== yvyE – IMPACT family member YvyE in Bacillus subtilis ==

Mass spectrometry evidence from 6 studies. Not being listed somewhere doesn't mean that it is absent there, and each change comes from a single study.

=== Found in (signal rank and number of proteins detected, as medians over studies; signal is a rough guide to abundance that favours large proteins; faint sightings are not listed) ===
* cultured cells  rank 880 of 1700 (4 studies, 640 to 1100)
* spores and germinating cells  rank 820 of 1500 (1 study)
* pellicle biofilm  rank 1200 of 2500 (1 study)

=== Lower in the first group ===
* 3% ethanol (60 min) vs untreated, in stressosome deletion strain — Bacillus subtilis PY79 cells with clean deletion of rsbRA-rsbS and all other stressosome components — 1.6x (n=3)
* 20 h vs 8 h of biofilm growth — pellicle biofilm of Bacillus subtilis NCIB 3610 — 1.8x (n=3)
* 32 h vs 8 h of biofilm growth — pellicle biofilm of Bacillus subtilis NCIB 3610 — 1.8x (n=3)